== Cullin 4, isoform A (Cul4) in Drosophila melanogaster ==

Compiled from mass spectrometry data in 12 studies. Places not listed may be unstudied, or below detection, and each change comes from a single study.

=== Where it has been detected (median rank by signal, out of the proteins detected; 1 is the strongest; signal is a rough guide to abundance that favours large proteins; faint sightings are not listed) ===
* S2R+ cells | #900 of 4200 (1 study)
* testis | #1500 of 5700 (1 study)
* S2 cells (Drosophila melanogaster with Cricket paralysis virus) | #840 of 1400 (1 study)
* S2 cells | #890 of 1400 (1 study)
* embryo | #1000 of 1600 (1 study)
* prepupa | #2300 of 6900 (1 study)
* larva | #2700 of 5000 (1 study)
* head | #3500 of 5800 (2 studies, 3200 to 3900)

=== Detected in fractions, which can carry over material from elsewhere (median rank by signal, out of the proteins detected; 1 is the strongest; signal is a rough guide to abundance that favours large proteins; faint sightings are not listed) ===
* embryo, nucleus | #580 of 3600 (1 study)
* S2 cells, lipid droplets | #640 of 4100 (1 study)
* L2-4 cells, chromatin | #1000 of 3400 (1 study)

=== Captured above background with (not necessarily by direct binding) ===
* ORC2-GFP pull-down vs Oregon R control pull-down, in anti-GFP pull-downs from embryos of Drosophila melanogaster: quantified only in ORC2-GFP (n=3)
* formaldehyde crosslinked vs non-crosslinked, in oligo-dT polyA+ RNA pull-downs from Drosophila S2 cells: 7.3-fold (n=3)